**Nucleotidyltransferase MB21D2 (MB21D2), Homo sapiens**

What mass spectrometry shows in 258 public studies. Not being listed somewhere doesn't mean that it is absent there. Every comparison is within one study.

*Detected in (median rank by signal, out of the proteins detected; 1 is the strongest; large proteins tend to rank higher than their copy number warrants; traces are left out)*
• HCT-15 cells; rank 1500 of 5400 (1 study)
• NCI-H23 cells; rank 1600 of 6100 (2 studies, 1100 to 2200)
• 2-cell embryo; rank 1700 of 6100 (1 study)
• germinal vesicle oocytes; rank 1700 of 6000 (1 study)
• hippocampus; rank 1600 of 5300 (1 study)
• low-grade serous ovarian cancer cells; rank 1300 of 3400 (1 study)
• perirhinal cortex; rank 1600 of 4900 (1 study)
• SCaBER cells; rank 1700 of 5400 (1 study)
• CA1 region of hippocampus; rank 1700 of 5300 (1 study)
• KCNR cells; rank 2300 of 8700 (1 study)
• entorhinal cortex; rank 1800 of 4800 (1 study)
• SK-MEL-147 cells; rank 2400 of 8000 (1 study)
• cancer-associated fibroblasts; rank 2200 of 6400 (1 study)
• iPSC-derived neurons; rank 2300 of 6900 (5 studies, 2300 to 4600)
• KM12C cells; rank 2400 of 6800 (1 study)
• IMR-90 cells; rank 2500 of 7500 (1 study)
• oocytes; rank 1300 of 1900 (1 study)
• head and neck squamous cell carcinoma tumor; rank 2900 of 9200 (1 study)
• cancer cell lines; rank 2500 of 6600 (1 study)
• HaCaT cells (Homo sapiens with Human alphaherpesvirus 1); rank 2500 of 6600 (1 study)
• induced neurons; rank 2600 of 6700 (4 studies, 1500 to 3600)
• iPSC-derived dopaminergic neurons; rank 3100 of 8800 (1 study)
• Mast97 cells; rank 3200 of 8700 (1 study)
• H441 cells; rank 3000 of 7600 (1 study)
• SeAx cells; rank 2000 of 3500 (1 study)
• LM2 cells; rank 3000 of 7400 (1 study)
• induced hepatocytes; rank 2700 of 5900 (1 study)
• SaOS-2 cells; rank 3000 of 7000 (1 study)
• iPSC-derived microglia; rank 2900 of 6500 (1 study)
• placenta barrier model; rank 3000 of 7000 (1 study)
• HFFF-TERT fibroblasts (Homo sapiens with Vaccinia virus); rank 3000 of 6900 (2 studies, 2600 to 3400)
• CD8+ CAR-T cells; rank 2900 of 6400 (1 study)
• T cells; rank 2600 of 5100 (3 studies, 2100 to 2800)
• HFFF-TERT fibroblasts; rank 3100 of 6900 (2 studies, 2800 to 3300)
• BJ-5ta cells; rank 3000 of 6400 (1 study)
• PC-3 cells; rank 3200 of 7500 (5 studies, 2600 to 4000)
• CD4+ CAR-T cells; rank 2700 of 5100 (1 study)
• mesenchymal stem cells; rank 2600 of 4800 (2 studies, 2200 to 3000)
• AGS cells; rank 2700 of 5300 (3 studies, 2600 to 5000)
• keratinocytes; rank 2700 of 4900 (1 study)
• Caco-2 cells; rank 3200 of 7100 (2 studies, 1800 to 4600)
• iPSC-derived cortical neurons; rank 2600 of 4600 (1 study)
• SD-1 cells; rank 2900 of 5700 (1 study)
• COR-L24 cells; rank 3600 of 8500 (1 study)
• intestinal organoid monolayers (Homo sapiens with microbial community); rank 3100 of 6300 (1 study)
• LS180 cells; rank 4100 of 11000 (1 study)
• HCT116 cells; rank 3500 of 8100 (2 studies, 2500 to 4600)
• PSN1 cells; rank 3700 of 8900 (1 study)
• cholangiocytes; rank 3400 of 7500 (1 study)
• induced pluripotent stem cells; rank 3500 of 7800 (12 studies, middle half 2900 to 3700)
• BLM cells; rank 3500 of 7700 (1 study)
• fibroblasts (Homo sapiens with Human betaherpesvirus 5); rank 3300 of 6900 (1 study)
• OVCAR-8 cells; rank 3200 of 6600 (1 study)
• HLE-B3 cells; rank 2700 of 4600 (1 study)
• NCI-H929 cells; rank 3700 of 8500 (1 study)
• U2OS cells; rank 3500 of 7400 (9 studies, middle half 3200 to 3900)
• MCF-7 cells; rank 3500 of 7300 (11 studies, middle half 2700 to 4400)
• NB1 cells; rank 3800 of 8300 (2 studies, 3400 to 4100)
• NCI-H1568 cells; rank 3500 of 7200 (1 study)
• Calu-3 cells (Homo sapiens with Severe acute respiratory syndrome coronavirus 2); rank 3600 of 7400 (3 studies, 3200 to 5100)
• KM12SM cells; rank 3400 of 6700 (1 study)
• AMO-1 cells; rank 3100 of 5300 (1 study)
• fibroblasts (Homo sapiens with Murine respirovirus); rank 3600 of 7300 (1 study)
• bone marrow plasma cells; rank 3300 of 5900 (1 study)
• jejunal enterocytes; rank 3300 of 6200 (1 study)
• HT-1080 cells; rank 3900 of 8500 (2 studies, 3800 to 4000)
• A431 cells; rank 3800 of 7900 (3 studies, 3100 to 4700)
• bone marrow mesenchymal stem cells; rank 3600 of 7100 (1 study)
• fibroblasts (Homo sapiens with human cytomegalovirus); rank 3500 of 6600 (1 study)
• fibroblasts; rank 3700 of 7300 (3 studies, 3300 to 4000)
• Panc 10.05 cells; rank 3200 of 5500 (1 study)
• dermal fibroblasts; rank 3400 of 6100 (4 studies, 400 to 4100)
• HAP1 cells; rank 3800 of 7600 (5 studies, 490 to 4600)
• DU145 cells; rank 3400 of 6000 (1 study)
• TIG-3 cells; rank 3600 of 6700 (1 study)
• iPSC-derived endothelial cells; rank 3600 of 6700 (1 study)
• HFFF-TERT fibroblasts (Homo sapiens with human cytomegalovirus); rank 3300 of 5800 (1 study)
• T47D cells; rank 3300 of 5700 (2 studies, 2700 to 3900)
• prefrontal cortex; rank 4100 of 8500 (1 study)
• HUVEC; rank 3600 of 6500 (5 studies, 2400 to 5700)
• LPS141 cells; rank 4000 of 8200 (1 study)
• PANC-1 cells; rank 4000 of 8200 (2 studies, 3400 to 4700)
• foreskin fibroblasts; rank 3800 of 7200 (1 study)
• mammary epithelial and breast cancer cell lines; rank 2900 of 4300 (1 study)
• kidney tubular epithelial cells; rank 4300 of 9200 (1 study)
• DAOY cells; rank 3500 of 5900 (2 studies, 3000 to 3900)
• HEK293 cells; rank 4100 of 8400 (10 studies, middle half 3500 to 4900)
• BT-474 cells; rank 3500 of 6100 (3 studies, 2700 to 4800)
• SNU-423 cells; rank 3700 of 6600 (1 study)
• A375 cells; rank 4000 of 8000 (4 studies, 1900 to 5900)
• 143B cells; rank 3100 of 4500 (1 study)
• RCC4 cells; rank 3700 of 6300 (1 study)
• organotypic epidermis; rank 3800 of 6700 (1 study)
• LX-2 cells; rank 4000 of 7300 (2 studies, 3500 to 4400)
• stem cell-derived cerebral organoids; rank 3500 of 5600 (1 study)
• PEO1 cells; rank 3700 of 6300 (1 study)
• iPSC-derived macrophages; rank 4000 of 7200 (2 studies, 2800 to 5100)
• lymphoma cell lines; rank 4500 of 9100 (1 study)
• OE33 cells; rank 3500 of 5500 (1 study)
• 1BR3-hTERT cells; rank 4100 of 7400 (1 study)
• SK-MEL-28 cells; rank 4900 of 11000 (1 study)
• embryonic stem cells; rank 4000 of 7200 (5 studies, 3400 to 5000)
• Flp-In 293 cells; rank 4200 of 7700 (1 study)
• AC16 cells; rank 3800 of 6500 (2 studies, 3600 to 4100)
• mesangial cells; rank 4000 of 6800 (1 study)
• cortical organoids; rank 3800 of 6100 (1 study)
• kidney endothelial cells; rank 4500 of 8500 (1 study)
• HFFF-TERT fibroblasts (Homo sapiens with Human betaherpesvirus 5); rank 4100 of 7000 (2 studies, 3600 to 4500)
• osteoblasts; rank 4100 of 7100 (1 study)
• MM.1S cells; rank 4100 of 7000 (3 studies, 3600 to 4500)
• umbilical vein endothelial cells; rank 3900 of 6500 (1 study)
• MIA PaCa-2 cells; rank 3900 of 6500 (4 studies, 3500 to 4500)
• A549 cells; rank 4400 of 8000 (5 studies, 2100 to 5300)
• HaCaT cells; rank 4500 of 8400 (3 studies, 2600 to 4600)
• RKO cells; rank 4200 of 7300 (1 study)
• pluripotent stem cells; rank 3700 of 5600 (1 study)
• DLD-1 cells; rank 4400 of 7800 (4 studies, 2100 to 5900)
• SUM159PT cells; rank 4000 of 6400 (2 studies, 3400 to 4600)
• osteosarcoma cells; rank 4200 of 7100 (1 study)
• urothelial cells; rank 4300 of 7500 (1 study)
• bronchial epithelial cells (Homo sapiens with Severe acute respiratory syndrome coronavirus 2); rank 3700 of 5400 (1 study)
• trophectoderm-like cells; rank 4700 of 8600 (1 study)
• SU.86.86 cells; rank 4500 of 7900 (1 study)
• cardiac endothelial cells; rank 4600 of 8400 (1 study)
• SW620 cells; rank 4300 of 7300 (2 studies, 3900 to 4700)
• TT cells; rank 4500 of 8100 (1 study)
• SW480 cells; rank 4500 of 7900 (3 studies, 4000 to 5200)
• urothelial cells (Homo sapiens with BK polyomavirus); rank 4400 of 7500 (1 study)
• HMC3 cells; rank 4600 of 8100 (2 studies, 4300 to 4800)
• Merkel cell carcinoma xenograft tumor (Homo sapiens with Mus musculus); rank 5300 of 11000 (1 study)
• MCF7 and T47D cells; rank 4400 of 7400 (1 study)
• lung endothelial cells; rank 4800 of 8500 (1 study)
• SK-N-BE(2) cells; rank 4000 of 6000 (1 study)
• HFFF2 cells; rank 4200 of 6700 (1 study)
• hESC-derived organoids; rank 4400 of 7200 (1 study)
• embryoid bodies; rank 4400 of 7200 (1 study)
• BT-549 cells; rank 4500 of 7500 (1 study)
• articular chondrocytes; rank 4500 of 7200 (1 study)
• NCI-H1975 cells; rank 4700 of 7900 (1 study)
• blood outgrowth endothelial cells; rank 4800 of 8300 (1 study)
• giant cell tumor of bone cells; rank 4400 of 7000 (1 study)
• MDA-MB-231 cells; rank 4700 of 8000 (6 studies, 3800 to 6400)
• MCF10A cells; rank 4900 of 8400 (2 studies, 4300 to 5400)
• 1321N1 cells; rank 5500 of 11000 (1 study)
• white matter; rank 4400 of 6900 (1 study)
• MRC-5 cells (Homo sapiens with Simian adenovirus Y25 with Severe acute respiratory syndrome coronavirus 2); rank 4100 of 5900 (1 study)
• LP-1 cells; rank 4800 of 8100 (1 study)
• Caco-2 cells (Homo sapiens with Severe acute respiratory syndrome coronavirus 2); rank 4600 of 7400 (1 study)
• MRC-5 cells; rank 4100 of 5900 (1 study)
• colorectal tumor; rank 4800 of 8000 (2 studies, 3600 to 6000)
• GAMG cells; rank 4600 of 7400 (1 study)
• KYSE-270 cells; rank 4900 of 8300 (1 study)
• HEK293T cells; rank 5100 of 8900 (4 studies, 4500 to 6200)
• HepG2 cells; rank 4900 of 8200 (3 studies, 3700 to 6400)
• cultured breast cell line; rank 4600 of 6900 (1 study)
• D283 Med cells; rank 5400 of 9600 (1 study)
• liver endothelial cells; rank 5100 of 8400 (1 study)
• MAST109 cells; rank 5200 of 8700 (1 study)
• jejunal mucosa; rank 4500 of 6400 (1 study)
• Jurkat cells; rank 5000 of 8000 (2 studies, 4500 to 5400)
• JJN-3 cells; rank 5100 of 8400 (1 study)
• SH-SY5Y cells; rank 5200 of 8700 (5 studies, 4100 to 6400)
• medulloblastoma; rank 5100 of 8200 (1 study)
• A-498 cells; rank 4800 of 7400 (1 study)
• OECM-1 cells; rank 4600 of 6700 (1 study)
• medulloblastoma tumor; rank 5200 of 8300 (1 study)
• iPSC-derived neural cells; rank 5200 of 8300 (1 study)
• QBI-293 cells; rank 4800 of 7000 (1 study)
• brain endothelial cells; rank 5300 of 8500 (1 study)
• hTERT RPE-1 cells; rank 4900 of 7100 (1 study)
• aortic endothelial cells; rank 5400 of 8600 (1 study)
• glioblastoma cells; rank 5500 of 8700 (2 studies, 4500 to 6400)
• HEK293 Flp-In cells; rank 5500 of 8400 (1 study)
• NCI-H2030 cells; rank 5400 of 7900 (1 study)
• renal proximal tubular epithelial cells (Homo sapiens with BK polyomavirus); rank 5200 of 7500 (1 study)
• renal proximal tubular epithelial cells; rank 5300 of 7500 (1 study)
• MDA-MB-468 cells; rank 6300 of 11000 (1 study)
• iPSC-derived cardiomyocytes; rank 5700 of 8800 (2 studies, 4000 to 7500)
• ARPE-19 cells; rank 5700 of 8300 (1 study)
• Huh7 cells; rank 6100 of 9500 (2 studies, 5400 to 6900)
• T-REx-293 cells; rank 5900 of 8900 (1 study)

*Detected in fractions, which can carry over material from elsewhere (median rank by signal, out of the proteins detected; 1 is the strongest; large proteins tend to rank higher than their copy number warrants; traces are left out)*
• fibroblasts, cytosol (Homo sapiens with Murine respirovirus); rank 1600 of 5900 (1 study)
• fibroblasts, cytosol; rank 1700 of 6100 (1 study)

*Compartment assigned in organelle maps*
• cytosol; NCI-H727 cells, SGBS adipocytes, SGBS preadipocytes
• cytoplasm; liver

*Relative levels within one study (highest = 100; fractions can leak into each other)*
• pleura cancer cell lines 100, thyroid cancer cells 60, kidney cancer cell lines 48, upper aerodigestive tract cancer cell lines 44, down to haematopoietic and lymphoid cancer cell lines 18
• HCC1937 cells 100, BT-549 cells 91, MCF7 cells 81, SK-BR-3 cells 62, down to HCC1569 cells 32
• SUM149PT cells 100, T47D cells 100, HCC38 cells 100, MDA-MB-157 cells 93, down to BT-20 cells 44
• MDA-MB-453 cells 100, BT-549 cells 86, HCC1937 cells 70, SUM185PE cells 65, down to MDA-MB-468 cells 44
• induced pluripotent stem cells 100, foreskin fibroblasts 74, embryoid bodies 49
• SD-1 cells 100, HEL92.1.7 cells 16, KG-1a cells 12, SET-2 cells 11
• SK-MEL-1 cells 100, SK-MEL-3 cells 71, G-361 cells 58, A375 cells 42, down to SH-4 cells 27
• TALL-104 cells 100, CCRF-SB cells 90, COG-LL-356h cells 65, COG-LL-332h cells 52, down to 380 cells 4
• COR-L24 cells 100, TT cells 49, SU.86.86 cells 48, KYSE-270 cells 35
• U2OS cells 100, RPE1 cells 53, HCT116 cells 30, HEK293T cells 24
• SNU-182 cells 100, HLF cells 83, HLE cells 74, SNU-387 cells 66, down to HuH-1 cells 7
• SK-MEL-147 cells 100, BLM cells 51, LPS141 cells 40, MCF7 cells 39, down to Jurkat cells 8
• Panc 10.05 cells 100, MIA PaCa-2 cells 81, PANC-1 cells 32, SW1990 cells 22
• SNU-182 cells 100, HLF cells 83, HLE cells 75, SNU-387 cells 65, down to HuH-1 cells 7

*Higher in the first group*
• human A549 cells | influenza A virus infection (18 h) vs mock | 1.6-fold (n=3)
• primary B cells isolated from human peripheral blood and cultured | EBV infection (14 days) vs uninfected | 2.5-fold (n=3)
• primary B cells isolated from human peripheral blood and cultured | EBV infection (28 days) vs uninfected | 3.6-fold (n=3)
• human Calu-3 cells | SARS-CoV-2 infection (24 h) vs mock | 1.3-fold (n=3)
• human Calu-3 lung adenocarcinoma cells | alpha variant SARS-CoV-2 (7 days) vs not infected | 1.4-fold (n=3)
• human CD4+ T cells infected in vitro with wild-type HIV-1 | tazemetostat vs DMSO, wild-type HIV-1 infection | 1.8-fold (n=6)
• human HCCLM3 hepatocellular carcinoma cells | TGFB1 (10 ng/mL, 48 h) vs untreated | 2.6-fold (n=3)
• human HT-1080 cells | NCGC-6782 (1 µM, 24 h) vs DMSO | 1.9-fold (n=4)
• human iPSC-derived NGN2-induced glial-free excitatory neurons (igNeurons) differentiated from iPSCs | 9 days of differentiation vs undifferentiated iPSCs | 2.9-fold (n=3)
• human induced pluripotent stem cells 201B7 vs human dermal fibroblasts HDF1388 in culture | iPSC 201B7 vs parental dermal fibroblasts | 1.5-fold (n=3)
• human ChiPS4 induced pluripotent stem cells | ML792 (400 nM, 48 h) vs DMSO vehicle | 2.2-fold (n=4)
• human induced pluripotent stem cells differentiated into keratinocytes in culture | day 17 of differentiation vs day 0 | 2.8-fold (n=5)
• human KOLF2.1J iPSCs differentiated into neurons in culture | day 7 of neuronal differentiation vs undifferentiated iPSCs | 1.5-fold (n=5)
• human KOLF2.1J iPSCs differentiated into neurons in culture | day 10 of neuronal differentiation vs undifferentiated iPSCs | 2.4-fold (n=5)
• human KOLF2.1J iPSCs differentiated into neurons in culture | day 14 of neuronal differentiation vs undifferentiated iPSCs | 3-fold (n=5)
• human KOLF2.1J iPSCs differentiated into neurons in culture | day 21 of neuronal differentiation vs undifferentiated iPSCs | 2.5-fold (n=5)
• human KOLF2.1J iPSCs differentiated into neurons in culture | day 28 of neuronal differentiation vs undifferentiated iPSCs | 2.6-fold (n=5)
• human Ff-I01 iPSCs differentiated into hepatocyte-like cells in 2D culture | day 4 of differentiation vs day 0 iPSCs | 1.6-fold (n=2)
• human Ff-I01 iPSCs differentiated into hepatocyte-like cells in 2D culture | day 13 of differentiation vs day 0 iPSCs | 1.6-fold (n=3)
• human jejunal enteroids derived from adult stem cells | apical-out suspension culture vs Matrigel culture, both in differentiation medium for 6 days | 5.2-fold (n=4)
• human K029A melanoma cells | chronic BRAF-inhibitor resistant vs parental, both DMSO-treated | 1.6-fold (n=3)
• human K029A melanoma cells | pitavastatin plus GGPP vs pitavastatin alone, in BRAF-inhibitor resistant cells | 1.5-fold (n=3)
• early-stage non-small cell lung cancer tumours | squamous cell carcinoma vs adenocarcinoma | 1.3-fold (n=32)
• human MCF10A cells | TGF-β1 (10 days) vs untreated | 1.7-fold (n=2)
• human MCF7 breast cancer cells | tamoxifen-resistant (TAMR) vs parental, both serum-starved and unstimulated | 1.9-fold (n=3)
• human MCF7 breast cancer cells | long-term estrogen-deprived (LTED) cells in their own estrogen-free medium vs parental cells in normal medium | 2.9-fold (n=3)
• human MCF7 breast cancer cells | tamoxifen-resistant (TAMR) cells with 4-hydroxytamoxifen vs parental cells in normal medium | 1.6-fold (n=3)
• human MCF7 breast cancer cells | long-term estrogen deprivation vs parental regular medium | 2.7-fold (n=3)
• in vitro polarized macrophages derived from blood monocytes of healthy donors | M1 polarization (LPS + IFN-gamma) vs M2 polarization (IL-4 + IL-13) | 3.4-fold (n=3)
• human NCI-H1944 lung adenocarcinoma cells | IFN-γ (24 h) vs no IFN-γ, both with negative control siRNA | 1.4-fold (n=3)
• human NCI-H1944 lung adenocarcinoma cells | IFN-γ (48 h) vs no IFN-γ, both with negative control siRNA | 1.4-fold (n=3)
• human NCI-H1944 lung adenocarcinoma cells | IFN-γ (24 h) vs no IFN-γ, both with PTP4A1 siRNA | 1.4-fold (n=3)
• human NCI-H1944 lung adenocarcinoma cells | IFN-γ (48 h) vs no IFN-γ, both with PTP4A1 siRNA | 1.4-fold (n=3)
• human OCI-Ly18 diffuse large B cell lymphoma cells | EZH2 inhibitor vs DMSO | 1.6-fold (n=4)
• human pancreatic ductal adenocarcinoma cells | sotorasib (5 days) vs DMSO | 1.7-fold (n=3)
• human PC3 prostate cancer cells vs human RWPE-1 benign prostate epithelial cells | PC3 prostate cancer cells vs benign RWPE-1 cells, both in MEM | 2.8-fold (n=3)
• human RPE1 cells arrested in G1 with palbociclib | palbociclib alone (enlarged) vs palbociclib plus Torin1 for 6 days | 1.5-fold (n=3)
• in vitro differentiated human SGBS adipocytes | 10 µM TBBPA vs DMSO (8 days) | 2-fold (n=4)
• in vitro differentiated human SGBS adipocytes | 10 µM TCBPA vs DMSO (8 days) | 2-fold (n=4)
• human SH-SY5Y neuroblastoma cells | differentiated vs undifferentiated, wild type | 2.9-fold (n=3)
• human SH-SY5Y neuroblastoma cells | FT671 vs DMSO, undifferentiated | 2.4-fold (n=3)
• human SH-SY5Y neuroblastoma cells | differentiation for 10 days vs undifferentiated, wild type | 1.5-fold (n=3)

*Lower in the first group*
• human 22Rv1 prostate cancer cells vs human RWPE-1 benign prostate epithelial cells | 22Rv1 prostate cancer cells vs benign RWPE-1 cells, both in MEM | quantified only in RWPE-1 MEM (n=3)
• human A549 cells | PR8 wild-type influenza A virus infection vs mock | 2-fold (n=6)
• human ASC/TERT1 adipose-derived mesenchymal stem cells carrying an empty vector | osteogenic induction for 14 days vs growth medium (day 0), mock control cells | 1.6-fold (n=3)
• human Caco-2 cells | TNFa-mix vs untreated | quantified only in untreated (n=6)
• 10-week cortical organoids differentiated from human induced pluripotent stem cells vs human induced pluripotent stem cells (UCLiOO017-A-1 line) | cortical organoids (BrainPhys medium) vs undifferentiated iPSCs | 3.8-fold (n=3)
• embryoid bodies differentiated from human hi12 iPSCs vs human hi12 induced pluripotent stem cells | embryoid bodies vs iPSCs | 2-fold (n=3)
• embryoid bodies differentiated from human H9 embryonic stem cells vs human H9 embryonic stem cells | embryoid body differentiation vs undifferentiated stem cells | 1.5-fold (n=3)
• human HFFF-TERT fibroblasts | MG132 (from 2 h after infection) vs no MG132, in vaccinia virus infection at 12 h | 1.4-fold (n=3)
• H9 human embryonic stem cells differentiating into induced neurons by NGN2 induction | day 1 vs day 0 of neuronal differentiation | 1.4-fold (n=2)
• H9 human embryonic stem cells differentiating into induced neurons by NGN2 induction | day 2 vs day 0 of neuronal differentiation | 1.8-fold (n=2)
• H9 human embryonic stem cells differentiating into induced neurons by NGN2 induction | day 4 vs day 0 of neuronal differentiation | 2.2-fold (n=2)
• H9 human embryonic stem cells differentiating into induced neurons by NGN2 induction | day 6 vs day 0 of neuronal differentiation | 2-fold (n=2)
• H9 human embryonic stem cells differentiating into induced neurons by NGN2 induction | day 8 vs day 0 of neuronal differentiation | 1.5-fold (n=2)
• human KOLF2.1J iPSCs differentiated into neurons in culture | day 3 of neuronal differentiation vs undifferentiated iPSCs | 1.6-fold (n=5)
• human iPSC-derived (KOLF2.1J) neurons differentiated for 21 days | HSV-1 (MOI 1, 5 days) vs mock infection | 1.5-fold (n=3)
• human K029A melanoma cells | pitavastatin (24 h) vs DMSO, in BRAF-inhibitor resistant cells | 1.6-fold (n=3)
• chronically BRAF-inhibitor adapted human K029A melanoma cells | pitavastatin (24 h) vs DMSO, in LacZ-expressing cells | 1.3-fold (n=3)
• human MCF-7 breast cancer cells FACS-sorted from 3D spheroids | co-culture with neural progenitor cells vs spheroids alone | 1.7-fold (n=4)
• pancreatic cells differentiated in vitro from human embryonic stem cell line HUES8 | day 59 duct-like organoids vs day 13 pancreatic progenitors | 1.3-fold (n=3)
• human PaTu-8988T pancreatic cancer cells | 5 uM brequinar (24 h) vs DMSO | 1.4-fold (n=3)
• human UM-Chor1 chordoma cells expressing Cas9 | TBXT-inhibiting DARPin D4 vs control DARPin E3_5, both with non-targeting sgRNA | 1.8-fold (n=3)

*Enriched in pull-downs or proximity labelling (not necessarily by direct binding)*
• BirA*-FLAG bait BioID streptavidin pull-downs from human Flp-In T-REx 293 cells | Kir2.1 Δ314-315 mutant BioID vs transmembrane control BioID | 5.7-fold (n=3)
• streptavidin pull-downs of biotinylated proteins from human HEK293 DPP9 knockout Flp-In T-REx cells | HA-miniTurboID-DPP9 S730A pull-down vs cells without bait, both with thapsigargin | quantified only in mTB-DPP9 S730A bait (n=2)
• streptavidin pull-downs of biotinylated proteins from human Flp-In T-REx 293 cells expressing TurboID fusions | TurboID-TMEM192 vs cytosolic TurboID-NES, both after starvation and replenishment | 2.3-fold (n=3)
• streptavidin pull-downs from human HEK293T (Flp-In T-REx 293) cells with tetracycline-induced expression of the biotin ligase BirA*, grown with biotin | PSMC2-BirA* pull-down vs BirA* alone | 4.2-fold (n=4)
• streptavidin pull-downs of biotinylated proteins from human HEK-293T cells transduced with lentiviral constructs | TurboID::SQSTM1 pull-down vs TurboID alone | 18-fold (n=4)
• streptavidin pull-downs of biotinylated proteins from human MRC-5/hTERT lung fibroblasts expressing TurboID fusions | IFNAR1-TurboID vs Lyn11-GFP-TurboID, no IFN-α2 | 3.8-fold (n=2)
• streptavidin pull-downs of biotinylated proteins from human MRC-5/hTERT lung fibroblasts expressing TurboID fusions | IFNAR1-TurboID vs Lyn11-GFP-TurboID, both with IFN-α2 for 60 min | 3.1-fold (n=3)
• streptavidin pull-downs from human RCC4 clear cell renal carcinoma cells expressing TurboID fusions | HILPDA-TurboID pull-down vs NES-TurboID pull-down | 2.3-fold (n=2)

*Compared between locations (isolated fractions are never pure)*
• Homo sapiens | fibroblasts vs iPSCs | 1.3-fold lower (n=3)
• Homo sapiens | hiPS cells vs HEK293 cells, both carrying inducible KRAB-dCas9 | 3.3-fold higher (n=3)
• Homo sapiens iPSC-derived cortical neurons | neurites vs somata, wild-type ZNF804A | 1.9-fold higher (n=5)

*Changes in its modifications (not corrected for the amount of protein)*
• K299 acetylation (Q8IYB1): human HAP1 cells | HDAC3 knockout with catalytically inactive HDAC3 vs wild type | 3-fold higher (n=3)
• S433 phosphorylation (Q8IYB1): human DLD-1 cells | 10% serum (10 min) vs untreated | 90-fold higher (n=4)
• S433 phosphorylation (Q8IYB1): human HaCaT cells | 10% serum (10 min) vs untreated | 3.7-fold higher (n=4)
• S433 phosphorylation (Q8IYB1): human MIA PaCa-2 cells | 10% serum (10 min) vs untreated | 2-fold higher (n=4)
• S433 phosphorylation (Q8IYB1): human ML-1 cells | 10% serum (10 min) vs untreated | 1.7-fold higher (n=4)
• S433 phosphorylation (Q8IYB1): differentiated human SGBS adipocytes at day 12 | 2 µM rosiglitazone vs solvent control | 4.9-fold higher (n=4)
• S433 phosphorylation (Q8IYB1): differentiated human SGBS adipocytes at day 12 vs human SGBS preadipocytes | differentiated adipocytes (solvent) vs preadipocytes | 34-fold lower (n=4)
• S439 phosphorylation (Q8IYB1): human RPE-1 retinal pigment epithelial cells | kinase-dead DYRK1A(K188R)-SFB vs wild-type DYRK1A-SFB overexpression | 1.5-fold lower (n=4)